Title: dnaJ – Chaperone protein DnaJ, Clostridioides difficile

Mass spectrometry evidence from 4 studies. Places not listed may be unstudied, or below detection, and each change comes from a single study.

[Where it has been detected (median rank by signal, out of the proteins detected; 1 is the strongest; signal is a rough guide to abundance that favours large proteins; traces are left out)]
cultured cells (Clostridioides difficile with Agathobacter rectalis)	no. 210 of 1700 (1 study)
spores	no. 270 of 1100 (1 study)
cultured cells	no. 400 of 1600 (3 studies, 240 to 640)